## Sus scrofa HK1 – hexokinase

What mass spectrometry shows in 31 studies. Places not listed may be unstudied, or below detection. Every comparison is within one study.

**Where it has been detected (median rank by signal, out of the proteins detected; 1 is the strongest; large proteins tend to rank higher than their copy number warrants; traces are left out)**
anterior pituitary cells	#35 of 6400 (1 study)
caudate nucleus	#52 of 5100 (1 study)
cerebral cortex	#62 of 4600 (1 study)
left ventricle	#73 of 5000 (1 study)
left atrium	#96 of 5200 (1 study)
right ventricle	#120 of 5000 (1 study)
right atrium	#130 of 5200 (1 study)
granulosa cells	#140 of 3700 (2 studies, 71 to 200)
sperm	#150 of 1800 (1 study)
pancreatic ductal organoids	#340 of 8300 (1 study)
sperm	#170 of 1700 (1 study)
heart	#240 of 2400 (1 study)
fermented sausage (Sus scrofa with Lactococcus lactis)	#230 of 1900 (1 study)
heart left ventricle	#260 of 2400 (2 studies, 150 to 380)
cecum	#370 of 3500 (1 study)
distal colon	#370 of 3200 (1 study)
lung lower lobe	#380 of 3200 (1 study)
airway leukocytes	#330 of 2400 (1 study)
IPEC-J2 cells	#310 of 2000 (1 study)
proximal colon	#400 of 3500 (1 study)
lung upper lobe	#380 of 2900 (1 study)
endometrium	#510 of 5100 (1 study)
breast	#340 of 2200 (1 study)
IPEC-J2 cells (Sus scrofa with Salmonella enterica)	#340 of 2100 (1 study)
kidney	#450 of 3300 (1 study)
peripheral blood mononuclear cells	#460 of 2800 (1 study)
bladder urothelium	#210 of 490 (1 study)
lung	#620 of 4200 (2 studies, 470 to 780)
stomach fundus	#480 of 2400 (1 study)
lung	#760 of 4600 (1 study)
ileum	#680 of 3300 (1 study)
jejunum	#730 of 3500 (1 study)
glomerulus	#560 of 1400 (1 study)
pancreas	#1400 of 6500 (2 studies, 1100 to 1700)
stomach pylorus	#1000 of 3000 (1 study)
longissimus dorsi muscle	#1400 of 5100 (1 study)
liver	#2200 of 5600 (1 study)
skeletal muscle	#2000 of 3000 (1 study)

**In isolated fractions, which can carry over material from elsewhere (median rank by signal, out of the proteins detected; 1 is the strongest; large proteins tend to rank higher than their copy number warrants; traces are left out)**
breast, decellularized extracellular matrix	#170 of 1300 (1 study)
seminal plasma, extracellular vesicles	#200 of 1800 (1 study)
gastric parietal cells, tubulovesicles	#260 of 2400 (1 study)
gastric parietal cells, stimulation-associated vesicles	#290 of 2400 (1 study)

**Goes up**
Duchenne muscular dystrophy model (DMD exon 52 deletion) vs wild type [skeletal muscle (tibialis cranialis) of 3.5-month-old pigs]: 4.1-fold (n=3)

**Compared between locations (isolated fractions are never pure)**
jejunum vs proximal colon [gastrointestinal mucus of adult pig]: 1.6-fold lower (n=3)